Title: Mandelic acid-β-glucoside

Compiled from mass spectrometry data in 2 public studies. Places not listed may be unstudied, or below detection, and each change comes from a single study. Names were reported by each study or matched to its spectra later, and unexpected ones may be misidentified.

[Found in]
* fruit (Prunus armeniaca); 1 study

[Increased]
* phloem of green ash (Fraxinus pennsylvanica) trees infested by emerald ash borer, sampled in a natural forest; infested gallery phloem vs adjacent uninfested phloem: 5.6-fold (n=4)
* phloem of white ash (Fraxinus americana) trees infested by emerald ash borer, sampled in a natural forest; infested gallery phloem vs adjacent uninfested phloem: 5.2-fold (n=4)